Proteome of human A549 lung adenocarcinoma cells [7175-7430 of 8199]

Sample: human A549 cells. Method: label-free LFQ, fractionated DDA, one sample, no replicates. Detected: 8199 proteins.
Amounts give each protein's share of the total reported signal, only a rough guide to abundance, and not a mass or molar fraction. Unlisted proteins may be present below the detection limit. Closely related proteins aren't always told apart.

| symbol | protein | abundance (ppm) |
| --- | --- | --- |
| MBD1 | Methyl-CpG-binding domain protein 1 | 1.3 |
| A8K7A4 | Methionine adenosyltransferase 2 subunit beta | 1.3 |
| TADA1 | Transcriptional adapter 1 | 1.3 |
| ZZZ3 | ZZ-type zinc finger-containing protein 3 | 1.3 |
| YEATS2 | YEATS domain-containing protein 2 | 1.3 |
| BCL2L11 | Bcl-2-like protein 11 | 1.3 |
| ADCK1 | AarF domain-containing protein kinase 1 | 1.3 |
| SNRNP48 | U11/U12 small nuclear ribonucleoprotein 48 kDa protein | 1.3 |
| ADCY3 | Adenylate cyclase type 3 | 1.3 |
| KLHL36 | Kelch-like protein 36 | 1.3 |
| H7C0C1 | ATP synthase peripheral stalk subunit OSCP, mitochondrial | 1.3 |
| MBTPS2 | Membrane-bound transcription factor site-2 protease | 1.3 |
| POLK | DNA polymerase kappa | 1.3 |
| TMCO4 | Transmembrane and coiled-coil domain-containing protein 4 | 1.3 |
| PSEN2 | Presenilin-2 | 1.3 |
| CCDC71 | Coiled-coil domain-containing protein 71 | 1.3 |
| FGFR1OP2 | FGFR1 oncogene partner 2 | 1.3 |
| HMBOX1 | Homeobox-containing protein 1 | 1.3 |
| SH3RF3 | E3 ubiquitin-protein ligase SH3RF3 | 1.3 |
| CENPI | Centromere protein I | 1.3 |
| AHR | Aryl hydrocarbon receptor | 1.3 |
| REPS2 | RalBP1-associated Eps domain-containing protein 2 | 1.3 |
| GNG7 | Guanine nucleotide-binding protein G(I)/G(S)/G(O) subunit gamma-7 | 1.3 |
| TNFRSF1A | Tumor necrosis factor receptor superfamily member 1A | 1.3 |
| ELK1 | ETS domain-containing protein Elk-1 | 1.3 |
| TARS3 | Threonine--tRNA ligase 2, cytoplasmic | 1.3 |
| YDJC | Carbohydrate deacetylase | 1.3 |
| ATP1A3 | Sodium/potassium-transporting ATPase subunit alpha-3 | 1.3 |
| NR2C1 | Nuclear receptor subfamily 2 group C member 1 | 1.3 |
| ZRSR2/ZRSR2P1 | U2 small nuclear ribonucleoprotein auxiliary factor 35 kDa subunit-related protein 2 | 1.3 |
| FBXW4 | F-box/WD repeat-containing protein 4 | 1.3 |
| TEC | Tyrosine-protein kinase Tec | 1.3 |
| BRPF1 | Peregrin | 1.3 |
| REX1BD | Required for excision 1-B domain-containing protein | 1.3 |
| CEND1 | Cell cycle exit and neuronal differentiation protein 1 | 1.3 |
| ZNF740 | Zinc finger protein 740 | 1.3 |
| PGLYRP2 | N-acetylmuramoyl-L-alanine amidase | 1.3 |
| SLC9A8 | Sodium/hydrogen exchanger 8 | 1.3 |
| CPLANE1 | Ciliogenesis and planar polarity effector 1 | 1.3 |
| PTPRS | Receptor-type tyrosine-protein phosphatase S | 1.3 |
| RPLP1 | Large ribosomal subunit protein P1 | 1.3 |
| CCDC106 | Coiled-coil domain-containing protein 106 | 1.2 |
| RNFT1 | E3 ubiquitin-protein ligase RNFT1 | 1.2 |
| ALKBH7 | Alpha-ketoglutarate-dependent dioxygenase alkB homolog 7, mitochondrial | 1.2 |
| CLSPN | Claspin | 1.2 |
| KRT75 | Keratin, type II cytoskeletal 75 | 1.2 |
| FOS | Protein c-Fos | 1.2 |
| PIAS4 | E3 SUMO-protein ligase PIAS4 | 1.2 |
| TAF9B | Transcription initiation factor TFIID subunit 9B | 1.2 |
| SUV39H2 | Histone-lysine N-methyltransferase SUV39H2 | 1.2 |
| PDK1 | [Pyruvate dehydrogenase (acetyl-transferring)] kinase isozyme 1, mitochondrial | 1.2 |
| SHQ1 | Protein SHQ1 homolog | 1.2 |
| NOTCH1 | Neurogenic locus notch homolog protein 1 | 1.2 |
| DIP2C | Disco-interacting protein 2 homolog C | 1.2 |
| CYB561A3 | Lysosomal membrane ascorbate-dependent ferrireductase CYB561A3 | 1.2 |
| OBSCN | Obscurin | 1.2 |
| PJA2 | E3 ubiquitin-protein ligase Praja-2 | 1.2 |
| POMT2 | Protein O-mannosyl-transferase 2 | 1.2 |
| MAP2K5 | Dual specificity mitogen-activated protein kinase kinase 5 | 1.2 |
| B4DXL9 | cDNA FLJ53677, highly similar to Drebrin-like protein | 1.2 |
| PEX10 | Peroxisome biogenesis factor 10 | 1.2 |
| NCKAP5L | NCK associated protein 5 like | 1.2 |
| APBA3 | Amyloid-beta A4 precursor protein-binding family A member 3 | 1.2 |
| WWP1 | NEDD4-like E3 ubiquitin-protein ligase WWP1 | 1.2 |
| SPRYD3 | SPRY domain-containing protein 3 | 1.2 |
| PRKD1 | Serine/threonine-protein kinase D1 | 1.2 |
| PARP9 | Protein mono-ADP-ribosyltransferase PARP9 | 1.2 |
| TRIM37 | E3 ubiquitin-protein ligase TRIM37 | 1.2 |
| B4DKV4 | cDNA FLJ60647, highly similar to Keratin, type II cytoskeletal 6B | 1.2 |
| WDR19 | WD repeat-containing protein 19 | 1.2 |
| FSD1 | Fibronectin type III and SPRY domain-containing protein 1 | 1.2 |
| FAM174A | Membrane protein FAM174A | 1.2 |
| HRMT1L2 | type I protein arginine methyltransferase | 1.2 |
| FIGN | Fidgetin | 1.2 |
| LIN37 | Protein lin-37 homolog | 1.2 |
| SERINC5 | Serine incorporator 5 | 1.2 |
| RNF141 | RING finger protein 141 | 1.2 |
| DEPDC1B | DEP domain-containing protein 1B | 1.2 |
| NKIRAS1 | NF-kappa-B inhibitor-interacting Ras-like protein 1 | 1.2 |
| DCP2 | m7GpppN-mRNA hydrolase | 1.2 |
| RNASEL | 2-5A-dependent ribonuclease | 1.2 |
| GMIP | GEM-interacting protein | 1.2 |
| RNF167 | E3 ubiquitin-protein ligase RNF167 | 1.2 |
| CCDC71L | Coiled-coil domain-containing protein 71L | 1.2 |
| PCDH17 | Protocadherin-17 | 1.2 |
| FLVCR2 | Choline/ethanolamine transporter FLVCR2 | 1.2 |
| ZCCHC4 | rRNA N(6)-adenosine-methyltransferase ZCCHC4 | 1.2 |
| SMIM8 | Small integral membrane protein 8 | 1.2 |
| AKR1C4 | Aldo-keto reductase family 1 member C4 | 1.2 |
| IRF9 | Interferon regulatory factor 9 | 1.2 |
| PRMT9 | Protein arginine N-methyltransferase 9 | 1.2 |
| ITGA1 | Integrin alpha-1 | 1.2 |
| BTD | Biotinidase | 1.2 |
| ABRAXAS1 | BRCA1-A complex subunit Abraxas 1 | 1.2 |
| GJC1 | Gap junction gamma-1 protein | 1.2 |
| KDM8 | Bifunctional peptidase and arginyl-hydroxylase JMJD5 | 1.2 |
| BBC3 | Bcl-2-binding component 3, isoforms 1/2 | 1.2 |
| HOXC13 | Homeobox protein Hox-C13 | 1.2 |
| GMNN | Geminin | 1.2 |
| TPGS1 | Tubulin polyglutamylase complex subunit 1 | 1.2 |
| MTMR3 | Phosphatidylinositol-3,5-bisphosphate 3-phosphatase MTMR3 | 1.2 |
| SNAPC3 | snRNA-activating protein complex subunit 3 | 1.2 |
| ZNF174 | Zinc finger protein 174 | 1.2 |
| PGPEP1 | Pyroglutamyl-peptidase 1 | 1.2 |
| JMY | Junction-mediating and -regulatory protein | 1.2 |
| ZBTB45 | Zinc finger and BTB domain-containing protein 45 | 1.2 |
| SIKE1 | Suppressor of IKBKE 1 | 1.2 |
| CNNM2 | Metal transporter CNNM2 | 1.2 |
| TBC1D25 | TBC1 domain family member 25 | 1.2 |
| DEPDC5 | GATOR1 complex protein DEPDC5 | 1.2 |
| MMP15 | Matrix metalloproteinase-15 | 1.2 |
| HECW1 | E3 ubiquitin-protein ligase HECW1 | 1.2 |
| IFI30 | Gamma-interferon-inducible lysosomal thiol reductase | 1.2 |
| CLK4 | Dual specificity protein kinase CLK4 | 1.2 |
| DTL | Denticleless protein homolog | 1.2 |
| SNAPC1 | snRNA-activating protein complex subunit 1 | 1.2 |
| VAMP4 | Vesicle-associated membrane protein 4 | 1.2 |
| DPH3 | Diphthamide biosynthesis protein 3 | 1.2 |
| OSTM1 | Osteopetrosis-associated transmembrane protein 1 | 1.2 |
| EXTL3 | Exostosin-like 3 | 1.2 |
| SVIP | Small VCP/p97-interacting protein | 1.2 |
| SVBP | Small vasohibin-binding protein | 1.2 |
| ZNF581 | Zinc finger protein 581 | 1.2 |
| OGFOD2 | 2-oxoglutarate and iron-dependent oxygenase domain-containing protein 2 | 1.2 |
| PSMC3IP | Homologous-pairing protein 2 homolog | 1.1 |
| SERGEF | Secretion-regulating guanine nucleotide exchange factor | 1.1 |
| RGP1 | RAB6A-GEF complex partner protein 2 | 1.1 |
| SRSF8 | Serine/arginine-rich splicing factor 8 | 1.1 |
| MYL9 | Myosin regulatory light polypeptide 9 | 1.1 |
| ZDHHC6 | Palmitoyltransferase ZDHHC6 | 1.1 |
| BRSK2 | Serine/threonine-protein kinase BRSK2 | 1.1 |
| IFT57 | Intraflagellar transport protein 57 homolog | 1.1 |
| TMEM39A | Transmembrane protein 39A | 1.1 |
| RGS20 | Regulator of G-protein signaling 20 | 1.1 |
| ADSS1 | Adenylosuccinate synthetase isozyme 1 | 1.1 |
| CCDC174 | Coiled-coil domain-containing protein 174 | 1.1 |
| CELSR2 | Cadherin EGF LAG seven-pass G-type receptor 2 | 1.1 |
| GPR180 | Integral membrane protein GPR180 | 1.1 |
| NAA80 | N-alpha-acetyltransferase 80 | 1.1 |
| TENT2 | Poly(A) RNA polymerase GLD2 | 1.1 |
| MVB12B | Multivesicular body subunit 12B | 1.1 |
| E2F6 | Transcription factor E2F6 | 1.1 |
| UBE2Q2 | Ubiquitin-conjugating enzyme E2 Q2 | 1.1 |
| C15orf39 | Uncharacterized protein C15orf39 | 1.1 |
| RFX7 | DNA-binding protein RFX7 | 1.1 |
| TCTN2 | Tectonic-2 | 1.1 |
| DENND11 | DENN domain-containing protein 11 | 1.1 |
| CRMP1 | Dihydropyrimidinase-related protein 1 | 1.1 |
| SLC25A36 | Solute carrier family 25 member 36 | 1.1 |
| PLEKHG4 | Puratrophin-1 | 1.1 |
| SIK3 | Serine/threonine-protein kinase SIK3 | 1.1 |
| MAN2A2 | Alpha-mannosidase 2x | 1.1 |
| SLC5A3 | Sodium/myo-inositol cotransporter | 1.1 |
| FBH1 | F-box DNA helicase 1 | 1.1 |
| BTBD9 | BTB/POZ domain-containing protein 9 | 1.1 |
| MAN2B2 | Epididymis-specific alpha-mannosidase | 1.1 |
| CBX6 | Chromobox protein homolog 6 | 1.1 |
| APPBP2 | Amyloid protein-binding protein 2 | 1.1 |
| PIP4P2 | Type 2 phosphatidylinositol 4,5-bisphosphate 4-phosphatase | 1.1 |
| B4DLY4 | Aconitate hydratase, mitochondrial | 1.1 |
| EEF2KMT/FAM86B1/FAM86B2 | Protein-lysine N-methyltransferase EEF2KMT | 1.1 |
| IFNGR1 | Interferon gamma receptor 1 | 1.1 |
| FUNDC1 | FUN14 domain-containing protein 1 | 1.1 |
| PTS | 6-pyruvoyl tetrahydrobiopterin synthase | 1.1 |
| SPACIA2 | Synoviocyte proliferation associated in collagen-induced arthritis 2 | 1.1 |
| JOSD2 | Josephin-2 | 1.1 |
| TRAF1 | TNF receptor-associated factor 1 | 1.1 |
| MTERF1 | Transcription termination factor 1, mitochondrial | 1.1 |
| GEN1 | Flap endonuclease GEN homolog 1 | 1.1 |
| CYB561 | Transmembrane ascorbate-dependent reductase CYB561 | 1.1 |
| PRAME | Melanoma antigen preferentially expressed in tumors | 1.1 |
| RELL1 | RELT-like protein 1 | 1.1 |
| RTN4RL2 | Reticulon-4 receptor-like 2 | 1.1 |
| WIPI1 | WD repeat domain phosphoinositide-interacting protein 1 | 1.1 |
| CLCN6 | H(+)/Cl(-) exchange transporter 6 | 1.1 |
| SSH2 | Protein phosphatase Slingshot homolog 2 | 1.1 |
| NOTCH3 | Neurogenic locus notch homolog protein 3 | 1.1 |
| HHEX | Hematopoietically-expressed homeobox protein HHEX | 1.1 |
| TMEM35B | Transmembrane protein 35B | 1.1 |
| ITFG2 | KICSTOR complex protein ITFG2 | 1.1 |
| FUCA1 | Tissue alpha-L-fucosidase | 1.1 |
| MAPKBP1 | Mitogen-activated protein kinase-binding protein 1 | 1.1 |
| CNTROB | Centrobin | 1.1 |
| ACP3 | Prostatic acid phosphatase | 1.1 |
| PIGM | GPI alpha-1,4-mannosyltransferase I, catalytic subunit | 1.1 |
| ZHX1 | Zinc fingers and homeoboxes protein 1 | 1.1 |
| GON4L | GON-4-like protein | 1.1 |
| RPGRIP1L | Protein fantom | 1.1 |
| KDM4B | Lysine-specific demethylase 4B | 1.1 |
| ACBD7 | Acyl-CoA-binding domain-containing protein 7 | 1.1 |
| GBP1 | Guanylate-binding protein 1 | 1.1 |
| CHST12 | Carbohydrate sulfotransferase 12 | 1.1 |
| ATP9B | Probable phospholipid-transporting ATPase IIB | 1.1 |
| LATS2 | Serine/threonine-protein kinase LATS2 | 1.1 |
| KIF18A | Kinesin-like protein KIF18A | 1.1 |
| RNF216 | E3 ubiquitin-protein ligase RNF216 | 1.1 |
| ARHGAP42 | Rho GTPase-activating protein 42 | 1.1 |
| UBL3 | Ubiquitin-like protein 3 | 1.1 |
| RPUSD1 | RNA pseudouridylate synthase domain-containing protein 1 | 1.1 |
| NKAPD1 | Uncharacterized protein NKAPD1 | 1.1 |
| GTPBP3 | 5-taurinomethyluridine-[tRNA] synthase subunit GTPB3, mitochondrial | 1.1 |
| YOD1 | Ubiquitin thioesterase OTU1 | 1.1 |
| BACH1 | Transcription regulator protein BACH1 | 1.1 |
| MFSD12 | Major facilitator superfamily domain-containing protein 12 | 1.1 |
| TPRN | Taperin | 1.1 |
| THBD | Thrombomodulin | 1.1 |
| CALCOCO1 | Calcium-binding and coiled-coil domain-containing protein 1 | 1.1 |
| PIGW | Glucosaminyl-phosphatidylinositol-acyltransferase PIGW | 1.1 |
| AHDC1 | Transcription factor Gibbin | 1.1 |
| CTNNAL1 | Alpha-catulin | 1.1 |
| SLC39A1 | Zinc transporter ZIP1 | 1.1 |
| MLLT10 | Protein AF-10 | 1.1 |
| CFD | Complement factor D | 1.1 |
| PTTG1/PTTG2 | Securin | 1.1 |
| B3GNT2 | N-acetyllactosaminide beta-1,3-N-acetylglucosaminyltransferase 2 | 1.1 |
| SLC2A13 | Proton myo-inositol cotransporter | 1.1 |
| PLEKHA8 | Pleckstrin homology domain-containing family A member 8 | 1.1 |
| SENP2 | Sentrin-specific protease 2 | 1.1 |
| ILRUN | Protein ILRUN | 1.1 |
| FBLN1 | Fibulin-1 | 1.1 |
| TMOD2 | Tropomodulin-2 | 1.1 |
| ASAP3 | Arf-GAP with SH3 domain, ANK repeat and PH domain-containing protein 3 | 1.1 |
| PRDM15 | PR domain zinc finger protein 15 | 1 |
| Q59FK2 | Selenocysteine lyase | 1 |
| TASP1 | Threonine aspartase 1 | 1 |
| HPD | 4-hydroxyphenylpyruvate dioxygenase | 1 |
| TNK2 | Activated CDC42 kinase 1 | 1 |
| EPB41L4A | Band 4.1-like protein 4A | 1 |
| ANTKMT | Adenine nucleotide translocase lysine N-methyltransferase | 1 |
| ZFYVE27 | Protrudin | 1 |
| WDR25 | WD repeat-containing protein 25 | 1 |
| EBAG9 | Receptor-binding cancer antigen expressed on SiSo cells | 1 |
| TRAF3 | TNF receptor-associated factor 3 | 1 |
| PDCD7 | Programmed cell death protein 7 | 1 |
| HEXD | Hexosaminidase D | 1 |
| PEX26 | Peroxisome assembly protein 26 | 1 |
| NRGN | Neurogranin | 1 |
| ZNF324 | Zinc finger protein 324A | 1 |
| ACVR1 | Activin receptor type-1 | 1 |
| P2RX4 | P2X purinoceptor 4 | 1 |
| KEAP1 | Kelch-like ECH-associated protein 1 | 1 |
| B3KVD4 | cDNA FLJ16429 fis, clone BRACE3008238, highly similar to Zinc finger and BTB domain-containing protein 4 | 1 |
| XXYLT1 | Xyloside xylosyltransferase 1 | 1 |
| TBC1D7 | TBC1 domain family member 7 | 1 |
| EPB41L4B | Band 4.1-like protein 4B | 1 |
| ITPKA | Inositol-trisphosphate 3-kinase A | 1 |
| DOK1 | Docking protein 1 | 1 |
| CLEC16A | Protein CLEC16A | 1 |
| TRIM34 | E3 ubiquitin-protein ligase TRIM34 | 1 |
| SMIM7 | Small integral membrane protein 7 | 1 |
| MOCOS | Molybdenum cofactor sulfurase | 1 |
| RLF | Zinc finger protein Rlf | 1 |
| TOR2A | Torsin-2A | 1 |
| GFAP | Glial fibrillary acidic protein | 1 |
| SLC31A1 | High affinity copper uptake protein 1 | 1 |
| UBE2E3 | Ubiquitin-conjugating enzyme E2 E3 | 1 |